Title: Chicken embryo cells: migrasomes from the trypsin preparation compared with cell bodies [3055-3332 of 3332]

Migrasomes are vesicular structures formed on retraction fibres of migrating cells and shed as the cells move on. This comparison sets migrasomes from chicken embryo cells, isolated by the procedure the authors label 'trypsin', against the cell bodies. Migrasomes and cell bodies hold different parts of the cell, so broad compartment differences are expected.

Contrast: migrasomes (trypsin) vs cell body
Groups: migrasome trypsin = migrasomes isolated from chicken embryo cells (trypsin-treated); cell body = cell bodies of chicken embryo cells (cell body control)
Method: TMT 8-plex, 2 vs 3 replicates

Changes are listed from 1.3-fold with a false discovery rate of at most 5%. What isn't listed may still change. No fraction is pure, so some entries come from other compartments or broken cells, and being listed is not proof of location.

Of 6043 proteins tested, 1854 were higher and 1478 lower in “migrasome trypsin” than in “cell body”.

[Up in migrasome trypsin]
gene_name	protein_id	name	fold	replicates_agreeing
P23668	P23668	16 kDa beta-galactoside-binding lectin	1.6x	2/2
LRP1B	F1NCT3	Uncharacterized protein	1.6x	2/2
ISLR	F1NVG0	Ig-like domain-containing protein	1.6x	2/2
PHLDB2	E1C7W8	PH domain-containing protein	1.6x	2/2
NDUFA1	E1BQ44	Complex I-MWFE	1.6x	2/2
CDC42EP1	A0A1D5P669	CRIB domain-containing protein	1.6x	2/2
DAAM1	F1NH09	Uncharacterized protein	1.6x	2/2
WNT3A	A0A1D5PVM2	Protein Wnt	1.6x	2/2
APOO	A0A1D5NXD7	MICOS complex subunit	1.6x	2/2
FGD3	A0A3Q2U0B6	Uncharacterized protein	1.6x	2/2
QSOX1	Q8JGM4	Sulfhydryl oxidase 1	1.6x	2/2
SLC25A14	Q5ZJX8	Uncharacterized protein	1.6x	2/2
NFS1	F1NNU3	Cysteine desulfurase, mitochondrial	1.6x	2/2
SEPTIN11	F1P0X3	Septin-type G domain-containing protein	1.6x	2/2
PI4KA	A0A1D5NY86	Uncharacterized protein	1.6x	2/2
A0A1D5PDJ8	A0A1D5PDJ8	Corrinoid adenosyltransferase	1.6x	2/2
AHNAK2	A0A3Q2TW12	PDZ domain-containing protein	1.6x	2/2
ITGA6	P26007	Integrin alpha-6	1.6x	2/2
NUDT12	E1C2E5	Nucleoside diphosphate-linked moiety X motif 12	1.6x	2/2
GRPEL1	A0A1L1RZU5	GrpE protein homolog	1.6x	2/2
TXN2	A0A1D5PWT4	Thioredoxin domain-containing protein	1.6x	2/2
TRMT61B	E1BW99	tRNA (adenine(58)-N(1))-methyltransferase	1.6x	2/2
VDAC1	E1BYN7	Voltage-dependent anion-selective channel protein 1	1.6x	2/2
TMPPE	A0A3Q3AK07	Transmembrane protein with metallophosphoesterase domain	1.6x	2/2
FAM185A	E1BQX1	DUF4097 domain-containing protein	1.6x	2/2
NCALD	P62758	Neurocalcin-delta	1.6x	2/2
EARS2	Q5ZJ66	Nondiscriminating glutamyl-tRNA synthetase EARS2, mitochondrial	1.6x	2/2
DHRSX	E1BYJ6	Uncharacterized protein	1.6x	2/2
STXBP1	A0A1D5PHU2	Syntaxin-binding protein 1	1.6x	2/2
WDR6	A0A3Q2UHY6	Uncharacterized protein	1.6x	2/2
SNTB1	A0A1D5P6C6	Uncharacterized protein	1.6x	2/2
cRhoA	O93467	GTP-binding protein	1.6x	2/2
GDPD1	F1NYV4	Glycerophosphodiester phosphodiesterase domain-containing protein 1	1.6x	2/2
IGF1R	A0A1D5PVH7	Tyrosine-protein kinase receptor	1.6x	2/2
CA5A	F1N986	Carbonic anhydrase	1.6x	2/2
PARS2	E1BZP0	Prolyl-tRNA synthetase	1.6x	2/2
SLC16A7	F1NVU4	Monocarboxylate transporter 2	1.6x	2/2
RHOJ	F1NK52	Uncharacterized protein	1.6x	2/2
CCNYL1	F1P0V0	CYCLIN domain-containing protein	1.6x	2/2
TMX2	A0A1L1RNA9	Thioredoxin domain-containing protein 14	1.6x	2/2
FGD5	E1BQN2	Uncharacterized protein	1.6x	2/2
VEGFD	A0A1L1RNL9	PDGF_2 domain-containing protein	1.6x	2/2
AMBP	A0A1D5PU00	Alpha-1-microglobulin	1.6x	2/2
LOC424430	F1NVJ2	PKS_ER domain-containing protein	1.6x	2/2
PRKCDBP	R4GFH1	Uncharacterized protein	1.5x	2/2
TTC7B	A0A1D5PD03	Uncharacterized protein	1.5x	2/2
COQ7	A0A1D5NTT1	5-demethoxyubiquinone hydroxylase, mitochondrial	1.5x	2/2
AP2M1	Q5ZMP6	AP-2 complex subunit mu	1.5x	2/2
CD44	A0A1D5PBN1	CD44 antigen	1.5x	2/2
OLFML2A	F1P0X8	Olfactomedin-like domain-containing protein	1.5x	2/2
CIT	A0A3Q3AGS2	Citron Rho-interacting kinase	1.5x	2/2
MRPL40	A0A3Q2UBI9	Uncharacterized protein	1.5x	2/2
A0A3Q2TXU7	A0A3Q2TXU7	Uncharacterized protein	1.5x	2/2
PKD2	A0A1D5P756	Uncharacterized protein	1.5x	2/2
LRRC4C	F1NTY3	Ig-like domain-containing protein	1.5x	2/2
MARS2	F1P137	Methionine--tRNA ligase	1.5x	2/2
H1-10	A0A1D5PKI0	H1.10 linker histone	1.5x	2/2
PIGQ	E1BVN7	Uncharacterized protein	1.5x	2/2
FAM210A	Q5ZML6	Protein FAM210A	1.5x	2/2
cRac1A	Q6LC82	small monomeric GTPase	1.5x	2/2
P01038	P01038	Cystatin	1.5x	2/2
HSD11B1a	A0A3Q2TT60	Uncharacterized protein	1.5x	2/2
MPC2	F1NU06	Mitochondrial pyruvate carrier	1.5x	2/2
FAM49A	A0A1D5PZI5	Protein FAM49A	1.5x	2/2
BET1	E1BRC4	t-SNARE coiled-coil homology domain-containing protein	1.5x	2/2
VTG3	A0A3Q2U347	Phosvitin	1.5x	2/2
GATB	F1N9W3	Glutamyl-tRNA(Gln) amidotransferase subunit B, mitochondrial	1.5x	2/2
A0A1D5P9R1	A0A1D5P9R1	Uncharacterized protein	1.5x	2/2
OGN	Q9W6H0	Mimecan	1.5x	2/2
ANXA5	P17153	Annexin A5	1.5x	2/2
PI4K2A	F1NCQ1	Phosphatidylinositol 4-kinase type 2	1.5x	2/2
PTTG1IP	F1NG88	PSI domain-containing protein	1.5x	2/2
SLC25A11	A0A1D5PNK3	Uncharacterized protein	1.5x	2/2
PDF	A0A3Q3AMM4	Peptide deformylase	1.5x	2/2
TMEM63A	F1P4T6	Uncharacterized protein	1.5x	2/2
F1NG80	F1NG80	AAA domain-containing protein	1.5x	2/2
LRRC57	A0A1L1RZ25	Uncharacterized protein	1.5x	2/2
IMMT	F1P3U1	MICOS complex subunit MIC60	1.5x	2/2
F1NJ24	F1NJ24	P-type Cu(+) transporter	1.5x	2/2
CTSS	A0A3Q2TU29	Uncharacterized protein	1.5x	2/2
JAK1	F1NMJ9	Tyrosine-protein kinase	1.5x	2/2
LATS1	E1C371	Uncharacterized protein	1.5x	2/2
FOXRED2	E1C6M2	Uncharacterized protein	1.5x	2/2
PARD3B	A0A3Q2TVG0	Uncharacterized protein	1.5x	2/2
PIGH	F1P5E0	Phosphatidylinositol N-acetylglucosaminyltransferase	1.5x	2/2
ME3	E1C740	Malic enzyme	1.5x	2/2
ATP23	E1C7J8	Mitochondrial inner membrane protease ATP23	1.5x	2/2
NCKIPSD	E1C7M3	SH3 domain-containing protein	1.5x	2/2
CERS2	A0A1D5PKE9	Uncharacterized protein	1.5x	2/2
ERBB3	A0A1D5PEH0	Receptor protein-tyrosine kinase	1.5x	2/2
ELMO2	E1C122	ELMO domain-containing protein	1.5x	2/2
CDC42	Q90694	Cell division control protein 42 homolog	1.5x	2/2
COLGALT1	A0A1D5P6H9	Uncharacterized protein	1.5x	2/2
A0A1L1RT72	A0A1L1RT72	N-acetylglucosaminyldiphosphodolichol N-acetylglucosaminyltransferase	1.5x	2/2
WDR48	Q5F3K4	WD repeat-containing protein 48	1.5x	2/2
YME1L1	Q5ZIG8	AAA domain-containing protein	1.5x	2/2
RDX	F1NQD9	Radixin	1.5x	2/2
SCAMP4	E1BQX4	Secretory carrier-associated membrane protein	1.5x	2/2
FDXR	A0A3Q2U718	NADPH:adrenodoxin oxidoreductase, mitochondrial	1.5x	2/2
ABCA2	A0A3Q2TY58	Uncharacterized protein	1.5x	2/2
NAPG	E1BWS2	Uncharacterized protein	1.5x	2/2
FLT1	Q8QHL3	Vascular endothelial growth factor receptor 1	1.5x	2/2
A0A1L1RJ05	A0A1L1RJ05	Uroplakin 3B	1.5x	2/2
C3H1ORF198	R4GKY7	DUF4706 domain-containing protein	1.5x	2/2
GPR89A	A0A1D5P5C4	Uncharacterized protein	1.5x	2/2
CYGB	Q5QRU7	Cytoglobin	1.5x	2/2
NFIA	F6U2E7	Nuclear factor 1	1.5x	2/2
TMCO1	A0A1L1RIN1	Calcium load-activated calcium channel	1.5x	2/2
SARS2	A0A1D5NTX7	Seryl-tRNA synthetase	1.5x	2/2
CAPN5	A0A1D5PFI2	Uncharacterized protein	1.5x	2/2
ANTXR1	A0A1D5PLP6	VWFA domain-containing protein	1.5x	2/2
MVB12B	F1P3Y0	Uncharacterized protein	1.5x	2/2
GATC	F1NBA1	Glutamyl-tRNA(Gln) amidotransferase subunit C, mitochondrial	1.5x	2/2
UTRN	A0A1D5P9A8	Utrophin	1.5x	2/2
CISD1	F1NG44	ZnF_CDGSH domain-containing protein	1.5x	2/2
C4H4orf33	E1C4L5	Uncharacterized protein	1.5x	2/2
ZWILCH	E1C3T8	Protein zwilch homolog	1.5x	2/2
IDH3B	A0A1D5PLP8	Isocitrate dehydrogenase	1.5x	2/2
PTPMT1	F1ND18	Uncharacterized protein	1.5x	2/2
DM5L	E1C7G8	Dimethylaniline monooxygenase	1.5x	2/2
TTLL8	A0A1D5P4Q8	Uncharacterized protein	1.5x	2/2
KIF5C	F1NE00	Kinesin-like protein	1.5x	2/2
SLC25A17	E1BSN0	Uncharacterized protein	1.5x	2/2
TYRO3	Q98949	Tyrosine-protein kinase receptor TYRO3	1.5x	2/2
KCNJ16	E1BWC5	Uncharacterized protein	1.5x	2/2
TMEM8A	R4GJV3	EGF-like domain-containing protein	1.5x	2/2
ATP13A2	A0A1D5P4F4	Cation_ATPase_N domain-containing protein	1.5x	2/2
NDUFV3	E1C699	Complex I-9kD	1.5x	2/2
PRKD1	Q5F3M9	Serine/threonine-protein kinase	1.5x	2/2
A0A3Q2U669	A0A3Q2U669	Uncharacterized protein	1.5x	2/2
USP6NL	A0A1D5PCH8	Rab-GAP TBC domain-containing protein	1.5x	2/2
ITPR1	F1NZV1	Uncharacterized protein	1.5x	2/2
SERPINB14	P01012	Ovalbumin	1.5x	2/2
PCDHGA2	R4GLV8	Uncharacterized protein	1.5x	2/2
LAMTOR1	A0A3Q2TWF2	Late endosomal/lysosomal adaptor and MAPK and MTOR activator 1	1.5x	2/2
LOC776594	A0A3Q2UCY6	Uncharacterized protein	1.5x	2/2
CASK	A0A1D5PB73	Uncharacterized protein	1.5x	2/2
COQ8A	F1NGM2	Atypical kinase COQ8A, mitochondrial	1.5x	2/2
RMND1	E1BQW2	DUF155 domain-containing protein	1.5x	2/2
SGCG	A0A1L1RUS1	Gamma-sarcoglycan	1.5x	2/2
AGK	A0A1L1RSS5	DAGKc domain-containing protein	1.5x	2/2
LAMTOR3	Q5ZIP2	Ragulator complex protein LAMTOR3	1.5x	2/2
NDUFAF7	F1NUY0	Protein arginine methyltransferase NDUFAF7	1.5x	2/2
KPNA2	A0A1L1RX89	Importin subunit alpha	1.5x	2/2
ANKRD49	F1NYL1	ANK_REP_REGION domain-containing protein	1.5x	2/2
ENPP6	F1NUU6	Choline-specific glycerophosphodiester phosphodiesterase	1.5x	2/2
TMEM55A	A0A1D5PD65	Phosphatidylinositol-4,5-bisphosphate 4-phosphatase	1.5x	2/2
RRAS	Q5ZIW8	Uncharacterized protein	1.5x	2/2
LMBRD1	Q5ZI05	Lysosomal cobalamin transport escort protein LMBD1	1.5x	2/2
TCEB1	Q5ZJT7	Elongin-C	1.5x	2/2
FARP2	E1C5B7	Uncharacterized protein	1.5x	2/2
PGS1	A0A452J7R5	CDP-diacylglycerol--glycerol-3-phosphate 3-phosphatidyltransferase	1.5x	2/2
POSTN	A0A3Q2U1B0	Uncharacterized protein	1.4x	2/2
ZDHHC13	Q5ZHL4	Palmitoyltransferase	1.4x	2/2
SLC25A13	F1P3D9	Uncharacterized protein	1.4x	2/2
RPL27	P61355	Large ribosomal subunit protein eL27	1.4x	2/2
GULP1	A0A1D5NYH2	PID domain-containing protein	1.4x	2/2
B4GALNT3	F1NN69	Beta-1,4-N-acetylgalactosaminyltransferase	1.4x	2/2
KCNAB2	A0A3Q2U9T0	K(+) channel subunit beta-2	1.4x	2/2
RDH14	F1N970	Uncharacterized protein	1.4x	2/2
DYNLT1	F1P561	Uncharacterized protein	1.4x	2/2
LGALS8	Q5ZJS8	Galectin	1.4x	2/2
MRPS18C	F1NCZ4	Uncharacterized protein	1.4x	2/2
PCK2	P21642	Phosphoenolpyruvate carboxykinase [GTP], mitochondrial	1.4x	2/2
F1NG21	F1NG21	SpoU_sub_bind domain-containing protein	1.4x	2/2
RPL13	A0A452J848	60S ribosomal protein L13	1.4x	2/2
XPO6	A0A1D5PKA8	Importin N-terminal domain-containing protein	1.4x	2/2
PPIF	Q5ZMJ0	Peptidyl-prolyl cis-trans isomerase	1.4x	2/2
ZDHHC17	F1N9E7	Palmitoyltransferase	1.4x	2/2
FAM198B	A0A1D5PPI4	Golgi associated kinase 1B	1.4x	2/2
TTC21B	E1BX53	Uncharacterized protein	1.4x	2/2
TLR2A	A0A1D5PDX0	TIR domain-containing protein	1.4x	2/2
EPHA7	O42422	Ephrin type-A receptor 7	1.4x	2/2
LUM	P51890	Lumican	1.4x	2/2
COX15	F1NMU0	Uncharacterized protein	1.4x	2/2
SLC12A2	A0A1D5PPU2	Uncharacterized protein	1.4x	2/2
TIMM9	Q5ZIR8	Mitochondrial import inner membrane translocase subunit Tim9	1.4x	2/2
CYP46A1	F1NEB6	Uncharacterized protein	1.4x	2/2
UST	F1NAG3	Uncharacterized protein	1.4x	2/2
CYP2D6	F1NJG4	Cytochrome P450 CYP2D49	1.4x	2/2
CYTH3	A0A3Q2U511	Uncharacterized protein	1.4x	2/2
MTURN	A0A1D5PFS5	Maturin	1.4x	2/2
TMEM53	A0A1L1RPU6	Uncharacterized protein	1.4x	2/2
SGMS1	Q7T3T4	Phosphatidylcholine:ceramide cholinephosphotransferase 1	1.4x	2/2
A0A1L1RIQ4	A0A1L1RIQ4	Uncharacterized protein	1.4x	2/2
USP16	E1C214	Ubiquitin carboxyl-terminal hydrolase 16	1.4x	2/2
PHKG1	F1P5T2	Phosphorylase kinase	1.4x	2/2
CYP20A1	A0A1D5PTH2	Uncharacterized protein	1.4x	2/2
FERMT2	E1C0T6	PH domain-containing protein	1.4x	2/2
ANKRD50	F1NLN5	ANK_REP_REGION domain-containing protein	1.4x	2/2
ARHGAP18	A0A1D5PSK2	Rho-GAP domain-containing protein	1.4x	2/2
ILVBL	A0A3Q3AXS8	2-hydroxyacyl-CoA lyase 2	1.4x	2/2
ARB2A	Q5ZK44	Cotranscriptional regulator ARB2A homolog	1.4x	2/2
DHX8	A0A1D5P3Z4	RNA helicase	1.4x	2/2
A0A1D5PME9	A0A1D5PME9	Leucine rich repeat containing 15	1.4x	2/2
EPB41	A0A3Q2U333		1.4x	2/2
KIDINS220	A0A3Q2TZ52	ANK_REP_REGION domain-containing protein	1.4x	2/2
PTP4A2	A0A1D5PVR6	TYR_PHOSPHATASE_2 domain-containing protein	1.4x	2/2
ADD3	R4GKQ7	Aldolase_II domain-containing protein	1.4x	2/2
RAB10	Q5ZIT5	Ras-related protein Rab-10	1.4x	2/2
NOD1	A0A1D5PTE0	Uncharacterized protein	1.4x	2/2
CORO7	A0A1D5P7Q4	Coronin	1.4x	2/2
PDE3A	E1C0B2	Phosphodiesterase	1.4x	2/2
CCDC88A	A0A1D5PWS3	Calponin-homology (CH) domain-containing protein	1.4x	2/2
ARHGAP6	A0A3Q2UJH6	Rho GTPase activating protein 6	1.4x	2/2
AADAT	E1C9H5	Aminotran_1_2 domain-containing protein	1.4x	2/2
KANK4	A0A3Q2U9Y8	ANK_REP_REGION domain-containing protein	1.4x	2/2
HSD17B12	A0A1D5PM72	Uncharacterized protein	1.4x	2/2
MYO1C	A0A1D5NWY3	Unconventional myosin-Ic	1.4x	2/2
GGA3	F1NRR5	Uncharacterized protein	1.4x	2/2
FBXL20	A0A1D5PYG2	F-box domain-containing protein	1.4x	2/2
EPB41L1	A0A3Q3AXE4	FERM domain-containing protein	1.4x	2/2
MICU2	A0A3Q3AJ38	Uncharacterized protein	1.4x	2/2
ANXA2	P17785	Annexin A2	1.4x	2/2
LOC107049717	A0A3Q3A7C4	Uncharacterized protein	1.4x	2/2
SPRYD7	Q5ZHV7	SPRY domain-containing protein 7	1.4x	2/2
KIAA0100	F1NMK5	Fmp27_GFWDK domain-containing protein	1.4x	2/2
CDC42BPA	A0A3Q2U8G1	Non-specific serine/threonine protein kinase	1.4x	2/2
SMARCD3	A0A3Q2UI83	SWIB domain-containing protein	1.4x	2/2
ACOT13	A0A1L1RWX6	4HBT domain-containing protein	1.4x	2/2
TMEM192	A0A3Q2UAD1	Transmembrane protein 192	1.4x	2/2
TLN1	E1C2S1	Talin-1	1.4x	2/2
MRPL9	A0A1D5PRM3	39S ribosomal protein L9, mitochondrial	1.4x	2/2
MCOLN1	A0A1D5P4A3	PKD_channel domain-containing protein	1.4x	2/2
CRAT	A0A1D5Q004	Carn_acyltransf domain-containing protein	1.4x	2/2
GHITM	A0A1D5PGF0	Uncharacterized protein	1.4x	2/2
DNAJC16	Q5ZKZ4	DnaJ homolog subfamily C member 16	1.4x	2/2
LLGL1	F1NHH2	Uncharacterized protein	1.4x	2/2
PATL1	A0A1D5PJZ8	PAT1 domain-containing protein	1.4x	2/2
LOC100857331	A0A1L1RKJ1	Uncharacterized protein	1.4x	2/2
UGT8	F1NH08	UDPGT domain-containing protein	1.4x	2/2
NLN	E1C0D8	Peptidase_M3 domain-containing protein	1.4x	2/2
KIAA1524	F1NEH4	Uncharacterized protein	1.4x	2/2
FGA	P14448	Fibrinogen alpha chain	1.4x	2/2
CHCHD3	A0A1L1RNV8	Uncharacterized protein	1.4x	2/2
AIFM2	E1BR24	Pyr_redox_2 domain-containing protein	1.4x	2/2
DNAJC13	A0A1D5NZ71	J domain-containing protein	1.4x	2/2
NF2	Q5ZJB0	FERM domain-containing protein	1.4x	2/2
SEC24D	E1BSP8	Uncharacterized protein	1.4x	2/2
ABI2	E1BWJ6	Uncharacterized protein	1.4x	2/2
VAT1	A0A3Q2TVY3	PKS_ER domain-containing protein	1.4x	2/2
PIP5K1C	F1ND21	PIPK domain-containing protein	1.4x	2/2
PRKCA	R4GHL2	Protein kinase C	1.4x	2/2
ARHGEF6	A0A3Q2UDK3	Rho guanine nucleotide exchange factor 6	1.4x	2/2
LRRC1	F1NRK4	PDZ domain-containing protein	1.3x	2/2
CXorf40B	E1BYP9	ASCH domain-containing protein	1.3x	2/2
HSD17B11	E1BS37	Uncharacterized protein	1.3x	2/2
CTNNA1	E1C7M7	Uncharacterized protein	1.3x	2/2
ITGB6	E1C6K8	Integrin beta	1.3x	2/2
SLC44A3	A0A3Q2UFA1	Uncharacterized protein	1.3x	2/2
ABHD17A	A0A1D5P875	Hydrolase_4 domain-containing protein	1.3x	2/2
B3GNT2	Q5ZK57	Hexosyltransferase	1.3x	2/2
CSNK2B	P67869	Casein kinase II subunit beta	1.3x	2/2
PLBD1	A0A1D5P1C6	Phospholipase B-like	1.3x	2/2
CDK1	F1NBD7	Cyclin-dependent kinase 1	1.3x	2/2
F1NIS2	F1NIS2	Transmembrane protein 119	1.3x	2/2
ITPR2	A0A1D5P2S9	Uncharacterized protein	1.3x	2/2
TRMT11	A0A3Q2TZ95	tRNA (guanine(10)-N2)-methyltransferase homolog	1.3x	2/2
DCUN1D3	E1BTK1	Uncharacterized protein	1.3x	2/2
NUBPL	F1NG62	Uncharacterized protein	1.3x	2/2
UBAP2	A0A1D5PPF3	Uncharacterized protein	1.3x	2/2
SIRT5	E1BRE2	NAD-dependent protein deacylase sirtuin-5, mitochondrial	1.3x	2/2
ACBD7	A0A3Q2UCP8	ACB domain-containing protein	1.3x	2/2
MLST8	F1NAZ4	G protein beta subunit-like	1.3x	2/2
DTWD1	A0A3Q2U7Z9	tRNA-uridine aminocarboxypropyltransferase	1.3x	2/2
SMPD1	A0A1D5P946	Metallophos domain-containing protein	1.3x	2/2
SAR1A	F1NT40	Uncharacterized protein	1.3x	2/2
ABHD2	F1P1V6	AB hydrolase-1 domain-containing protein	1.3x	2/2
ADD1	F1ND55	Aldolase_II domain-containing protein	1.3x	2/2
RAB7B	F1NVC7	Uncharacterized protein	1.3x	2/2
CPNE8	F1NGI7	Uncharacterized protein	1.3x	2/2
LACE1	E1C0S7	Uncharacterized protein	1.3x	2/2
SLC38A1	F1NYN5	Aa_trans domain-containing protein	1.3x	2/2
TBC1D10A	F1NSI7	Rab-GAP TBC domain-containing protein	1.3x	2/2
SLC30A6	A0A452J7U2	Zinc transporter 6	1.3x	2/2
DOCK1	A0A1D5NWG7	Uncharacterized protein	1.3x	2/2
CTNNB1	A0A1D5NYE8	Uncharacterized protein	1.3x	2/2
STAT3	Q6DV79	Signal transducer and activator of transcription 3	1.3x	2/2